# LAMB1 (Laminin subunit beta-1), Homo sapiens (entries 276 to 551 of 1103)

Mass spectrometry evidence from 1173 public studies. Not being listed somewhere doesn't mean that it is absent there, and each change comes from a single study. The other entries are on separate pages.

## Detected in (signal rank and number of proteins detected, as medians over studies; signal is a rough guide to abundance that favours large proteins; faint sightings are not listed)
- cancer cell lines — no. 1200 of 6600 (1 study)
- A375R cells — no. 1100 of 5600 (1 study)
- exocrine pancreas — no. 1100 of 5800 (2 studies, 300 to 2000)
- cultured breast cell line — no. 1300 of 6900 (1 study)
- embryonic stem cells — no. 1300 of 7100 (6 studies, 250 to 3600)
- melanoma — no. 1300 of 7300 (3 studies, 590 to 2200)
- lung — no. 860 of 3200 (10 studies, middle half 660 to 1100)
- trophectoderm stem cells — no. 840 of 3000 (1 study)
- colorectal tumor — no. 970 of 4000 (5 studies, 310 to 1500)
- UMRC-2 cells — no. 750 of 2400 (1 study)
- OECM-1 cells — no. 1300 of 6700 (1 study)
- HCA2 fibroblasts — no. 680 of 2000 (1 study)
- olfactory neuroepithelial cells — no. 840 of 2900 (1 study)
- oral squamous cell carcinoma — no. 1000 of 4600 (1 study)
- head and neck squamous cell carcinoma tumor — no. 1500 of 9200 (1 study)
- teratoma — no. 910 of 3400 (1 study)
- HPAC cells — no. 1000 of 4300 (2 studies, 910 to 1100)
- pancreatic stellate cells — no. 810 of 2600 (2 studies, 440 to 1200)
- 293T cells — no. 1400 of 7600 (1 study)
- aortic smooth muscle cells — no. 1200 of 5300 (1 study)
- fibroblastic foci — no. 720 of 2000 (2 studies, 530 to 900)
- RPE1 cells — no. 990 of 3800 (4 studies, 630 to 1100)
- 786-O cells — no. 700 of 1900 (2 studies, 500 to 900)
- bone marrow mesenchymal stromal cells — no. 1200 of 5800 (1 study)
- surgical drain fluid — no. 670 of 1700 (1 study)
- iPSC-derived skeletal muscle cells — no. 550 of 1200 (1 study)
- 293T cells (Homo sapiens with Severe acute respiratory syndrome coronavirus 2) — no. 1400 of 7600 (1 study)
- cytotrophoblast progenitor cells — no. 880 of 2900 (1 study)
- HUVEC-CS cells — no. 1300 of 5900 (1 study)
- CuFi-5 cells — no. 990 of 3700 (1 study)
- myoblasts — no. 950 of 3400 (1 study)
- skeletal muscle fibers — no. 730 of 2000 (6 studies, 500 to 1700)
- OVCAR-8 cells — no. 1300 of 6600 (1 study)
- cardiac fibroblasts — no. 930 of 3200 (2 studies, 750 to 1100)
- aortic valve — no. 1000 of 3800 (1 study)
- DAOY cells — no. 1300 of 5900 (2 studies, 940 to 1600)
- induced pluripotent stem cells — no. 1400 of 7300 (17 studies, middle half 850 to 2900)
- lung tumor — no. 1100 of 4700 (5 studies, 450 to 1500)
- OE33 cells — no. 1100 of 4600 (2 studies, 420 to 1800)
- epiretinal membrane — no. 570 of 1200 (1 study)
- MO3.13 cells — no. 720 of 1800 (4 studies, 140 to 1100)
- myoblasts (Homo sapiens with Zika virus) — no. 960 of 3300 (1 study)
- stem cell-derived cerebral organoids — no. 1300 of 5600 (1 study)
- LN-229 cells — no. 760 of 2000 (2 studies, 480 to 1000)
- abdominal aorta — no. 420 of 600 (1 study)
- liver spheroids — no. 1300 of 5900 (1 study)
- adrenal medulla — no. 840 of 2400 (1 study)
- Hs 766T cells — no. 900 of 2700 (1 study)
- hTERT-BJ-5ta fibroblasts — no. 830 of 2300 (1 study)
- A549 cells — no. 1400 of 6200 (27 studies, middle half 770 to 1700)
- SK-HEP-1 cells — no. 1000 of 3600 (1 study)
- dermis — no. 730 of 1800 (2 studies, 380 to 1100)
- NT2 cells — no. 1400 of 6100 (2 studies, 490 to 2200)
- NCI-H1650 cells — no. 1000 of 3300 (1 study)
- pheochromocytoma cells — no. 1000 of 3600 (1 study)
- Burkitt lymphoma tumor — no. 1200 of 4900 (1 study)
- N/TERT keratinocytes — no. 1200 of 4700 (1 study)
- SH-SY5Y cells — no. 1500 of 7300 (14 studies, middle half 1200 to 1900)
- KM12L4a cells — no. 1300 of 5600 (1 study)
- neuroblastoma cells — no. 920 of 2700 (2 studies, 860 to 990)
- gastric cancer cell lines — no. 1500 of 7500 (1 study)
- GP2d cells — no. 1400 of 6200 (1 study)
- HBEC3-KT cells — no. 1200 of 4600 (1 study)
- hCMEC/D3 cells — no. 1300 of 5500 (2 studies, 810 to 1900)
- Caco-2 cells — no. 1300 of 5200 (5 studies, 580 to 2300)
- ovarian tumor — no. 1600 of 7300 (3 studies, 380 to 1800)
- intestine — no. 890 of 2400 (2 studies, 420 to 1400)
- NCH82 cells — no. 940 of 2600 (1 study)
- dermal microvascular endothelial cells — no. 1500 of 6700 (2 studies, 360 to 2600)
- LM3 cells — no. 1300 of 5300 (1 study)
- brown adipocytes — no. 1000 of 3100 (1 study)
- A549 cells (Homo sapiens with Influenza A virus) — no. 1600 of 7100 (4 studies, 780 to 2300)
- HepG2 cells — no. 1400 of 5800 (21 studies, middle half 890 to 2000)
- SiHa cells (Homo sapiens with Human papillomavirus type 16) — no. 1200 of 3900 (1 study)
- K029A cells — no. 1500 of 6600 (1 study)
- A673 cells — no. 1400 of 5900 (2 studies)
- skin — no. 1100 of 3600 (8 studies, middle half 730 to 1300)
- meningioma — no. 760 of 1600 (2 studies, 140 to 1400)
- metastatic tumor — no. 860 of 2100 (1 study)
- type 2 skeletal muscle fibers — no. 830 of 1900 (1 study)
- 3D intestinal model — no. 630 of 1100 (1 study)
- Tig120 fibroblasts — no. 1100 of 3500 (1 study)
- SKOV3-IP1 cells — no. 1500 of 6300 (1 study)
- SCaBER cells — no. 1400 of 5400 (1 study)
- LPS141 cells — no. 1600 of 6600 (1 study)
- HFF-1 cells (Homo sapiens with Monkeypox virus) — no. 1100 of 3000 (1 study)
- A549 cells (Homo sapiens with Influenza B virus) — no. 1400 of 5300 (1 study)
- JHOC-5 cells — no. 1600 of 6900 (2 studies, 1300 to 1900)
- blood platelets — no. 1300 of 4100 (1 study)
- IMR-90 cells — no. 1700 of 7500 (1 study)
- stem cell-derived islets — no. 1400 of 4700 (1 study)
- PNT1A cells — no. 1500 of 5300 (1 study)
- foreskin fibroblasts — no. 1100 of 3000 (3 studies, 230 to 1200)
- CHP-212 cells — no. 880 of 1900 (1 study)
- 2-cell embryo — no. 1600 of 6100 (1 study)
- HCT-15 cells — no. 1500 of 5900 (2 studies, 1400 to 1700)
- colorectal adenoma — no. 1500 of 5200 (2 studies, 1200 to 1700)
- induced neurons — no. 1600 of 5900 (5 studies, 870 to 2700)
- blastocyst — no. 1500 of 5800 (1 study)
- HFF cells infected with parasites (Toxoplasma gondii with Homo sapiens) — no. 1300 of 4000 (1 study)
- iPSC-derived cortical neurons — no. 1400 of 4600 (1 study)
- gastric tumor stroma — no. 810 of 1500 (1 study)
- diffuse intrinsic pontine glioma cells — no. 1200 of 3300 (1 study)
- MRC-5 cells — no. 1000 of 2400 (2 studies, 800 to 1200)
- gingival epithelial cells — no. 700 of 1100 (1 study)
- epidermis of skin equivalent — no. 1300 of 3700 (1 study)
- KBM-7 cells — no. 1800 of 7500 (1 study)
- soleus muscle — no. 1300 of 3600 (1 study)
- A431 cells — no. 1900 of 8000 (2 studies, 1500 to 2300)
- pancreatic cancer cells — no. 1500 of 5100 (2 studies, 480 to 2500)
- iPSC-derived neural cells — no. 1900 of 8300 (1 study)
- LS180 cells — no. 2200 of 11000 (1 study)
- type 1 skeletal muscle fibers — no. 930 of 1900 (1 study)
- HPNE cells — no. 1500 of 4900 (1 study)
- AC16 cells — no. 1700 of 6500 (2 studies, 1600 to 1900)
- Huh1 cells — no. 1600 of 5900 (2 studies, 530 to 2800)
- BT12 cells — no. 1000 of 2400 (1 study)
- U-87 MG cells — no. 1900 of 7900 (2 studies, 1800 to 2100)
- bone marrow mesenchymal progenitor cells — no. 1300 of 3500 (1 study)
- BE(2)-C cells — no. 1600 of 5400 (2 studies, 1500 to 1600)
- 451Lu cells — no. 1400 of 4000 (1 study)
- SNU-C5 cells (Homo sapiens with Escherichia coli) — no. 2100 of 9100 (1 study)
- femoral artery — no. 1300 of 3600 (1 study)
- SNU-C5 cells — no. 2000 of 8000 (1 study)
- synovial fibroblasts — no. 1400 of 4100 (2 studies, 1100 to 1700)
- distal colon — no. 880 of 1600 (1 study)
- SK-BR-3 cells — no. 1700 of 5700 (2 studies, 1400 to 1900)
- NLF cells — no. 1300 of 3600 (1 study)
- SK-N-BE(2)-C cells — no. 1500 of 4700 (1 study)
- carotid artery — no. 1000 of 2200 (1 study)
- 143B cells — no. 1500 of 4500 (1 study)
- NB1 cells — no. 2100 of 8300 (2 studies, 810 to 3300)
- MCF10A cells — no. 1800 of 6300 (7 studies, 1400 to 2200)
- breast tumor — no. 1300 of 3200 (7 studies, 600 to 1700)
- meninges — no. 1200 of 2800 (2 studies, 890 to 1500)
- neuroepithelial stem cells — no. 1300 of 3200 (1 study)
- neurons — no. 1700 of 5800 (1 study)
- trophectoderm-like cells — no. 2100 of 8600 (1 study)
- Calu-3 cells — no. 2000 of 7400 (2 studies, 420 to 3500)
- bladder cancer cell lines — no. 1600 of 4900 (1 study)
- C-28/I2 cells — no. 1400 of 3800 (1 study)
- HFF-1 cells — no. 1600 of 4700 (4 studies, 650 to 2400)
- EBC-1 cells — no. 1600 of 5000 (2 studies, 1200 to 2100)
- skull bone marrow — no. 1500 of 4300 (1 study)
- IGROV1 cells — no. 1700 of 5200 (1 study)
- BxPC-3 cells — no. 1400 of 3300 (3 studies, 1200 to 1400)
- DKFZ-BT40 cells — no. 1800 of 5600 (1 study)
- CFPAC-1 cells — no. 1100 of 2300 (1 study)
- glioma stem cells — no. 2000 of 7000 (3 studies, 1700 to 2100)
- SK-MEL-28 cells — no. 2500 of 11000 (1 study)
- T47D cells — no. 1800 of 5700 (4 studies, 1100 to 3600)
- skull — no. 1600 of 4200 (2 studies, 900 to 2200)
- A549-ACE2 cells — no. 1800 of 5700 (3 studies, 250 to 3600)
- HPDE cells — no. 1200 of 2500 (1 study)
- MDA-MB-435 cells — no. 1100 of 2000 (1 study)
- neural stem cells — no. 2200 of 8400 (2 studies, 1400 to 3000)
- Huh7 cells (Homo sapiens with Dengue virus) — no. 1000 of 1800 (1 study)
- proximal colon — no. 960 of 1600 (1 study)
- glomerulus — no. 1000 of 1800 (4 studies, 450 to 1500)
- VCaP cells — no. 1900 of 6300 (2 studies, 1500 to 2400)
- PL45 cells — no. 1200 of 2500 (1 study)
- VL-17A cells — no. 1900 of 6100 (1 study)
- differentiated neural progenitor cells — no. 1900 of 5900 (1 study)
- double-positive cells — no. 1900 of 5800 (1 study)
- high-grade glioma — no. 1500 of 3500 (2 studies, 1400 to 1500)
- NBL-S cells — no. 1600 of 3900 (1 study)
- drain fluid — no. 960 of 1500 (1 study)
- urine — no. 1100 of 2000 (7 studies, 500 to 1500)
- keratinocytes — no. 1700 of 4600 (2 studies, 1200 to 2200)
- H1944 cells — no. 1300 of 2700 (1 study)
- A549-ACE2 cells (Homo sapiens with Severe acute respiratory syndrome-related coronavirus) — no. 1900 of 5700 (1 study)
- Huh7 cells (Homo sapiens with Poliovirus) — no. 1100 of 1800 (1 study)
- Merkel cell carcinoma xenograft tumor (Homo sapiens with Mus musculus) — no. 2600 of 11000 (1 study)
- SK-OV-3 cells — no. 1800 of 4800 (3 studies, 1300 to 1900)
- frontal lobe — no. 1400 of 2900 (1 study)
- SK-N-BE(2) cells (Homo sapiens with Human alphaherpesvirus 3) — no. 1900 of 5600 (1 study)
- RCC4 cells — no. 2000 of 6300 (1 study)
- T24 cells — no. 1700 of 4400 (4 studies, 1400 to 2000)
- LNCaP cells — no. 1400 of 3100 (2 studies, 200 to 2600)
- glioblastoma stem cells — no. 1400 of 2900 (2 studies, 1200 to 1600)
- terminal ileum — no. 1000 of 1500 (1 study)
- PEO1 cells — no. 2000 of 6300 (1 study)
- A549-ACE2 cells (Homo sapiens with Severe acute respiratory syndrome coronavirus 2) — no. 1900 of 5700 (3 studies, 360 to 3500)
- infrarenal aorta — no. 1200 of 2300 (1 study)
- MCF-7 cells — no. 2200 of 7300 (12 studies, middle half 1700 to 4300)
- SCC-25 cells — no. 1500 of 3300 (1 study)
- ERα-CALUX cells — no. 1800 of 4700 (1 study)
- skin fibroblasts — no. 1600 of 3900 (6 studies, 520 to 1800)
- gastric tumor tissue immune cells — no. 1100 of 1600 (1 study)
- HGEK-16 gingival keratinocytes — no. 1500 of 3100 (1 study)
- D283 Med cells — no. 2600 of 9600 (1 study)
- podocytes — no. 1400 of 2700 (2 studies, 850 to 1900)
- KM12SM cells — no. 2100 of 6700 (1 study)
- HMEC-1 cells — no. 1500 of 3300 (1 study)
- iPS cells — no. 1600 of 3800 (4 studies, 1400 to 3400)
- QH cells — no. 1600 of 3500 (1 study)
- intracellular in epithelial cells (Pseudomonas aeruginosa with Homo sapiens) — no. 1700 of 4200 (1 study)
- oral squamous cell carcinoma tissue — no. 1100 of 1700 (1 study)
- Capan-2 cells — no. 1300 of 2400 (1 study)
- RERF-LC-KJ cells — no. 1500 of 3300 (1 study)
- MDA-MB-231-LM2 cells — no. 2000 of 5600 (1 study)
- HGEK-16 gingival keratinocytes (Homo sapiens with Aggregatibacter aphrophilus with Aggregatibacter actinomycetemcomitans) — no. 1600 of 3300 (1 study)
- skeletal muscle myotubes — no. 1500 of 3300 (1 study)
- PSN1 cells — no. 2600 of 8900 (1 study)
- iPSC-derived neurons — no. 2300 of 6900 (5 studies, 140 to 4800)
- luminal progenitor cells — no. 2100 of 5800 (1 study)
- U2OS cells — no. 2200 of 6700 (12 studies, middle half 1500 to 2600)
- U251 cells — no. 2000 of 5400 (3 studies, 1500 to 2600)
- MDA-MB-231 cells — no. 1900 of 4900 (23 studies, middle half 1300 to 2400)
- mammary epithelial and breast cancer cell lines — no. 1800 of 4300 (1 study)
- HepAD38 cells — no. 1800 of 4400 (1 study)
- oocytes — no. 1200 of 1900 (1 study)
- MAST109 cells — no. 2600 of 8700 (1 study)
- RKO cells — no. 2200 of 6500 (6 studies, 1400 to 3700)
- WPMY-1 cells — no. 1500 of 3100 (1 study)
- 2102Ep cells — no. 1600 of 3200 (1 study)
- NCI-H2030 cells — no. 2100 of 5600 (2 studies, 2000 to 2200)
- limbal epithelial stem cells — no. 1800 of 4100 (1 study)
- Huh7 xenograft tumor (Homo sapiens with Mus musculus) — no. 1800 of 4400 (1 study)
- Huh-7 Lunet cells — no. 1500 of 2700 (1 study)
- sonicate fluid — no. 1500 of 2700 (1 study)
- tonsil — no. 2000 of 5000 (1 study)
- COR-L24 cells — no. 2600 of 8500 (1 study)
- HGEK-16 gingival keratinocytes (Homo sapiens with Aggregatibacter aphrophilus) — no. 1600 of 3300 (1 study)
- ES-2 cells — no. 2000 of 4800 (1 study)
- Ishikawa cells — no. 2400 of 6800 (1 study)
- Flp-In 293 cells — no. 2500 of 7700 (1 study)
- low-grade serous ovarian cancer cells — no. 1700 of 3400 (1 study)
- adipose-derived stem cells — no. 1600 of 3100 (1 study)
- Huh7 cells (Homo sapiens with Zika virus) — no. 1200 of 1800 (1 study)
- colon goblet cells — no. 2400 of 6800 (1 study)
- T-REx-293 cells — no. 2400 of 7100 (2 studies, 2100 to 2800)
- HK-2 cells — no. 2000 of 4600 (2 studies, 990 to 2900)
- PANC-1 cells — no. 2300 of 6600 (5 studies, 1300 to 3900)
- Mast97 cells — no. 2700 of 8700 (1 study)
- NIH:OVCAR-3 cells — no. 2000 of 4900 (1 study)
- MelJuSo cells — no. 2100 of 5000 (2 studies, 970 to 3200)
- C3A cells — no. 1700 of 3400 (1 study)
- PC-3 cells — no. 2400 of 6600 (8 studies, middle half 1600 to 2800)
- NCI-H292 cells — no. 1300 of 2000 (1 study)
- LX-2 cells — no. 2500 of 7300 (2 studies, 1900 to 3100)
- SaOS-2 cells — no. 2500 of 7000 (1 study)
- BLM cells — no. 2600 of 7700 (1 study)
- dermal fibroblasts — no. 2300 of 5700 (8 studies, middle half 2000 to 2800)
- HEK293 cells — no. 2500 of 6800 (32 studies, middle half 1700 to 3200)
- HepaRG cells — no. 1400 of 2200 (1 study)
- bronchial epithelial cells (Homo sapiens with Severe acute respiratory syndrome-related coronavirus) — no. 2200 of 5400 (1 study)
- bronchial epithelial cells (Homo sapiens with Severe acute respiratory syndrome coronavirus 2) — no. 2200 of 5400 (1 study)
- BJ fibroblasts — no. 1500 of 2500 (1 study)
- HCT116 cells — no. 2400 of 6000 (21 studies, middle half 2000 to 3100)
- meibomian gland carcinoma cells — no. 1900 of 3800 (1 study)
- LM2 cells — no. 2600 of 7400 (1 study)
- CaOV3 cells — no. 2200 of 5000 (1 study)
- HGEK-16 gingival keratinocytes (Homo sapiens with Aggregatibacter actinomycetemcomitans) — no. 1800 of 3300 (1 study)
- cultured cancer cells — no. 2800 of 8300 (1 study)
- muscle-tendon tissue — no. 1700 of 3000 (1 study)
- H460 cells — no. 1700 of 3000 (1 study)
- rectal cancer — no. 2000 of 4000 (1 study)
- KCNR cells — no. 2900 of 8700 (1 study)
- low-grade serous ovarian carcinoma cell lines — no. 2300 of 5500 (1 study)
- KM12C cells — no. 2600 of 6800 (1 study)
- pluripotent stem cells — no. 2400 of 5600 (1 study)
- 22Rv1 cells — no. 2500 of 6200 (2 studies, 1900 to 3100)
- brain organoids (Homo sapiens with Oropouche virus) — no. 2300 of 5200 (1 study)
- prefrontal cortex — no. 3000 of 8500 (1 study)
- myotubes — no. 2000 of 3700 (2 studies, 1300 to 2600)
- HEK293 Flp-In cells — no. 3000 of 8400 (1 study)
- platelets — no. 1900 of 3500 (4 studies, 1400 to 2300)
- SK-MEL-147 cells — no. 2900 of 8000 (1 study)
- MCF7 and T47D cells — no. 2800 of 7400 (1 study)
- melanoma tumor — no. 1700 of 2700 (1 study)
- DLD-1 cells — no. 2100 of 4200 (8 studies, middle half 2000 to 2700)
- PANC-1 and stellate cell co-culture — no. 1500 of 2200 (1 study)
- KM12 cells — no. 2400 of 5500 (2 studies, 2400 to 2500)
- OVSAHO cells — no. 2300 of 5000 (1 study)
- SNU-387 cells — no. 2600 of 6300 (2 studies, 1700 to 3600)